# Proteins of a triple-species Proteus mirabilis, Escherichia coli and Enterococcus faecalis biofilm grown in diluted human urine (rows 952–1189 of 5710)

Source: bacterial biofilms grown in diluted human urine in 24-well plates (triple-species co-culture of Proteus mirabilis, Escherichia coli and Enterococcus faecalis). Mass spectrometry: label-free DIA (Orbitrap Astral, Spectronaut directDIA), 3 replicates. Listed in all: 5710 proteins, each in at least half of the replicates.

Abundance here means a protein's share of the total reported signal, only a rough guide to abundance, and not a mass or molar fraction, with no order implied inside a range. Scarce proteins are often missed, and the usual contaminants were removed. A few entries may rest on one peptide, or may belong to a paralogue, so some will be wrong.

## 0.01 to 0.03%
Adenine phosphoribosyltransferase (apt)
Ribulokinase (araB) from Escherichia coli
Cytidylate kinase (cmk)
Chaperone protein DnaJ (dnaJ)
Beta sliding clamp (dnaN)
UPF0145 protein EF_0241 (EF_0241) from Enterococcus faecalis
Glyoxylate/hydroxypyruvate reductase B (ghrB) from Escherichia coli
Glycine--tRNA ligase alpha subunit (glyQ)
Probable phosphoglycerate mutase GpmB (gpmB)
GMP synthase [glutamine-hydrolyzing] (guaA)
Uroporphyrinogen decarboxylase (hemE)
Glutamate-1-semialdehyde 2,1-aminomutase (hemL)
33 kDa chaperonin (hslO)
3-deoxy-manno-octulosonate cytidylyltransferase (kdsB)
3-isopropylmalate dehydratase large subunit (leuC)
DNA ligase (ligA)
Penicillin-binding protein activator LpoB (lpoB)
Probable septum site-determining protein MinC (minC)
Probable endonuclease 4 (nfo)
NAD-dependent protein deacylase (npdA)
Transcription antitermination protein NusB (nusB)
Phosphoenolpyruvate carboxykinase (ATP) (pckA) from Escherichia coli
UPF0434 protein PMI0721 (PMI0721)
Peptide chain release factor 1 (prfA)
Phosphoribosylformylglycinamidine cyclo-ligase (purM)
Dihydroorotase (pyrC) from Enterococcus faecalis
3,4-dihydroxy-2-butanone 4-phosphate synthase (ribB)
Ribosomal RNA large subunit methyltransferase E (rlmE)
Large ribosomal subunit protein bL31 (rpmE)
DNA-directed RNA polymerase subunit omega (rpoZ)
Small ribosomal subunit protein bS6 (rpsF)
Small ribosomal subunit protein bS20 (rpsT)
L-threonine 3-dehydrogenase (tdh)
ribonuclease E inhibitor RraB (WP_000002950.1)
lysine--tRNA ligase (WP_000003071.1)
protein-export chaperone SecB (WP_000003377.1)
pyruvate dehydrogenase (acetyl-transferring), homodimeric type (WP_000003823.1)
superoxide dismutase (WP_000007283.1)
large-conductance mechanosensitive channel protein MscL (WP_000022450.1)
(2,3-dihydroxybenzoyl)adenylate synthase EntE (WP_000026784.1)
WP_000039743.1
glutamate-1-semialdehyde 2,1-aminomutase (WP_000045295.1)
3-phosphoserine/phosphohydroxythreonine transaminase (WP_000057158.1)
enterobactin non-ribosomal peptide synthetase EntF (WP_000077767.1)
catalase HPII (WP_000077879.1)
acetate kinase (WP_000095707.1)
agmatinase (WP_000105562.1)
3-mercaptopyruvate sulfurtransferase (WP_000108624.1)
ATP-dependent Clp endopeptidase proteolytic subunit ClpP (WP_000122253.1)
ferric iron uptake transcriptional regulator (WP_000131702.1)
aminopeptidase PepB (WP_000133524.1)
tryptophan--tRNA ligase (WP_000165543.1)
single-stranded DNA-binding protein SSB1 (WP_000168305.1)
ribose-5-phosphate isomerase RpiA (WP_000189743.1)
ACP S-malonyltransferase (WP_000191372.1)
quinone oxidoreductase (WP_000235524.1)
30S ribosomal protein S2 (WP_000246882.1)
NADH-quinone oxidoreductase subunit C/D (WP_000247881.1)
L-glyceraldehyde 3-phosphate reductase (WP_000262170.1)
D-sedoheptulose 7-phosphate isomerase (WP_000284050.1)
FtsH protease activity modulator HflK (WP_000312479.1)
50S ribosomal protein L18 (WP_000358960.1)
deoxyribonuclease V (WP_000362388.1)
NADP-specific glutamate dehydrogenase (WP_000373044.1)
YfbU family protein (WP_000426124.1)
Xaa-Pro dipeptidase (WP_000444545.1)
phospholipid-binding protein MlaC (WP_000476478.1)
L-lysine exporter LysO (WP_000491135.1)
50S ribosomal protein L25 (WP_000494186.1)
YciK family oxidoreductase (WP_000559273.1)
capsule biosynthesis GfcC family protein (WP_000595547.1)
Fe-S biogenesis protein NfuA (WP_000619389.1)
bacterioferritin (WP_000675504.1)
nitrate reductase subunit beta (WP_000702647.1)
UTP--glucose-1-phosphate uridylyltransferase GalU (WP_000718995.1)
D-lactate dehydrogenase (WP_000762229.1)
glucose-6-phosphate isomerase (WP_000789981.1)
ubiquinone-dependent pyruvate dehydrogenase (WP_000815365.1)
GntR family transcriptional regulator (WP_000829801.1)
hypothetical protein (WP_000833175.1)
isocitrate lyase (WP_000857856.1)
protoheme IX biogenesis protein HemY (WP_000921791.1)
magnesium/cobalt transporter CorA (WP_000947159.1)
Fe-S cluster assembly ATPase SufC (WP_000948882.1)
recombinase RecA (WP_000963143.1)
glycine betaine/L-proline ABC transporter ATP-binding protein ProV (WP_000985490.1)
PhoH family protein (WP_001018040.1)
ABC transporter ATP-binding protein (WP_001044024.1)
zinc ribbon-containing protein (WP_001044880.1)
L,D-transpeptidase (WP_001056384.1)
class 1a ribonucleoside-diphosphate reductase subunit alpha (WP_001075170.1)
ATP-dependent zinc metalloprotease FtsH (WP_001107467.1)
AgaS family sugar isomerase (WP_001114872.1)
threonine--tRNA ligase (WP_001144202.1)
MDR family oxidoreductase (WP_001148484.1)
two-component system response regulator OmpR (WP_001157751.1)
outer membrane protein assembly factor BamB (WP_001177034.1)
1-deoxyxylulose-5-phosphate synthase YajO (WP_001199807.1)
pyrimidine-specific ribonucleoside hydrolase RihA (WP_001207539.1)
integration host factor subunit alpha (WP_001229265.1)
P fimbrial minor subunit PapH (WP_001239363.1)
glycine--tRNA ligase subunit beta (WP_001291788.1)
xanthine phosphoribosyltransferase (WP_001291991.1)
Sec-independent protein translocase subunit TatA (WP_001295260.1)
outer membrane protein OmpW (WP_001298116.1)
6-phosphofructokinase II (WP_001298221.1)
alkyl hydroperoxide reductase subunit F (WP_001313644.1)
lactaldehyde reductase (WP_001350150.1)
methionine--tRNA ligase (WP_001350700.1)
ubiquinone biosynthesis accessory factor UbiK (WP_001357687.1)
DUF917 domain-containing protein (WP_002354727.1)
acyl-CoA synthetase FdrA (WP_002355249.1)
MgtC/SapB family protein (WP_002355354.1)
tRNA (adenosine(37)-N6)-dimethylallyltransferase MiaA (WP_002356925.1)
50S ribosomal protein L11 methyltransferase (WP_002357075.1)
GntR family transcriptional regulator (WP_002357800.1)
PEP phosphonomutase (WP_002358737.1)
transporter substrate-binding domain-containing protein (WP_002360586.1)
translation elongation factor 4 (WP_002362155.1)
LutB/LldF family L-lactate oxidation iron-sulfur protein (WP_002365496.1)
FtsW/RodA/SpoVE family cell cycle protein (WP_002367107.1)
M42 family metallopeptidase (WP_002367214.1)
glycine--tRNA ligase subunit alpha (WP_002379669.1)
pur operon repressor (WP_002381336.1)
YbaB/EbfC family nucleoid-associated protein (WP_002385681.1)
amidohydrolase (WP_002394769.1)
pyruvate, water dikinase regulatory protein (WP_002404107.1)
WP_002413296.1
WP_002413513.1
WP_002413972.1
WP_002414068.1
WP_002414077.1
carboxy terminal-processing peptidase (WP_004242574.1)
L-2-hydroxyglutarate oxidase (WP_004242630.1)
redox-regulated ATPase YchF (WP_004242658.1)
Re/Si-specific NAD(P)(+) transhydrogenase subunit beta (WP_004242825.1)
type I DNA topoisomerase (WP_004243046.1)
23S rRNA pseudouridine(2605) synthase RluB (WP_004243055.1)
Grx4 family monothiol glutaredoxin (WP_004243134.1)
CDP-diacylglycerol--glycerol-3-phosphate 3-phosphatidyltransferase (WP_004243285.1)
lipid kinase YegS (WP_004243451.1)
FliC/FljB family flagellin (WP_004243496.1)
hypothetical protein (WP_004243502.1)
aspartate-semialdehyde dehydrogenase (WP_004243737.1)
WP_004243892.1
cell division protein FtsZ (WP_004244108.1)
ribosome-associated protein YbcJ (WP_004244244.1)
carbamate kinase (WP_004244298.1)
hydrolase (WP_004244302.1)
3-deoxy-7-phosphoheptulonate synthase AroG (WP_004244442.1)
leucine-responsive transcriptional regulator Lrp (WP_004244566.1)
L-asparaginase 2 (WP_004244579.1)
bifunctional chorismate mutase/prephenate dehydratase (WP_004244764.1)
GTP diphosphokinase (WP_004244986.1)
bifunctional glycosyl transferase/transpeptidase (WP_004244995.1)
hypoxanthine phosphoribosyltransferase (WP_004245039.1)
(2E,6E)-farnesyl diphosphate synthase (WP_004245120.1)
SEL1-like repeat protein (WP_004245216.1)
LysR family transcriptional regulator (WP_004245250.1)
nucleoside diphosphate kinase regulator (WP_004245312.1)
cell division ATP-binding protein FtsE (WP_004245385.1)
5-oxoprolinase subunit PxpA (WP_004245439.1)
envelope stress response activation lipoprotein NlpE (WP_004245452.1)
DNA topoisomerase IV subunit B (WP_004245554.1)
spermidine/putrescine ABC transporter ATP-binding protein PotA (WP_004245891.1)
CNNM family magnesium/cobalt transport protein CorC (WP_004246033.1)
CDP-diacylglycerol--serine O-phosphatidyltransferase (WP_004246096.1)
efflux RND transporter periplasmic adaptor subunit (WP_004246221.1)
dihydropteroate synthase (WP_004246242.1)
protease modulator HflC (WP_004246288.1)
dTDP-4-amino-4,6-dideoxygalactose transaminase (WP_004246343.1)
threonine ammonia-lyase, biosynthetic (WP_004246363.1)
MIP/aquaporin family protein (WP_004246421.1)
formate dehydrogenase cytochrome b556 subunit (WP_004246538.1)
DUF1090 domain-containing protein (WP_004246851.1)
YihD family protein (WP_004246861.1)
acetylornithine/succinyldiaminopimelate transaminase (WP_004246871.1)
transcription termination/antitermination protein NusG (WP_004246900.1)
DUF1869 domain-containing protein (WP_004247008.1)
alpha/beta hydrolase YcfP (WP_004247100.1)
peptidase T (WP_004247111.1)
ABC transporter substrate-binding protein (WP_004247313.1)
3-deoxy-7-phosphoheptulonate synthase (WP_004247405.1)
DNA-binding transcriptional regulator YeiE (WP_004247811.1)
ribonuclease D (WP_004247992.1)
linear amide C-N hydrolase (WP_004248170.1)
exodeoxyribonuclease III (WP_004248228.1)
oxidative stress defense protein (WP_004248538.1)
peptidoglycan glycosyltransferase FtsI (WP_004248565.1)
metalloregulator ArsR/SmtB family transcription factor (WP_004248583.1)
Rcs stress response system protein RcsF (WP_004248708.1)
phage holin family protein (WP_004248939.1)
protein CreA (WP_004248955.1)
Der GTPase-activating protein YihI (WP_004249060.1)
tellurium resistance membrane protein TerD (WP_004249446.1)
tyrosine-protein phosphatase (WP_004249528.1)
ECA polysaccharide chain length modulation protein (WP_004249670.1)
bifunctional aspartate kinase/homoserine dehydrogenase II (WP_004249705.1)
serine O-acetyltransferase (WP_004249733.1)
YicC/YloC family endoribonuclease (WP_004249947.1)
methylenetetrahydrofolate reductase (WP_004250030.1)
Tex family protein (WP_004250050.1)
peptide MFS transporter (WP_004250754.1)
protein deglycase YajL (WP_004252560.1)
Obg family GTPase CgtA (WP_004253016.1)
ATP-dependent helicase HrpB (WP_012367502.1)
WP_012367509.1
class 1b ribonucleoside-diphosphate reductase subunit beta (WP_012367584.1)
uroepithelial cell adherence major pilin UcaA (WP_012367651.1)
3-mercaptopyruvate sulfurtransferase (WP_012367681.1)
Slp family lipoprotein (WP_012367885.1)
WP_012367909.1
WP_012367985.1
arsenate reductase (glutaredoxin) (WP_012368035.1)
aminodeoxychorismate synthase component 1 (WP_012368046.1)
WP_012368080.1
WP_012368114.1
WP_012368119.1
WP_012368236.1
WP_012368321.1
dynamin family protein (WP_012368373.1)
WP_012368419.1
WP_012368443.1
WP_012368531.1
glycine C-acetyltransferase (WP_012368662.1)
WP_012368695.1
WP_012368723.1
WP_012368774.1
WP_012368818.1
WP_012368834.1
VirB10/TraB/TrbI family type IV secretion system protein (WP_012368875.1)
ferric aerobactin receptor IutA (WP_016265865.1)
FAD assembly factor SdhE (WP_026090407.1)
DUF493 family protein YbeD (WP_026090527.1)
DEAD/DEAH box helicase (WP_041707155.1)
formate dehydrogenase subunit alpha (WP_080544259.1)
WP_232464486.1
S24 family peptidase (WP_232504902.1)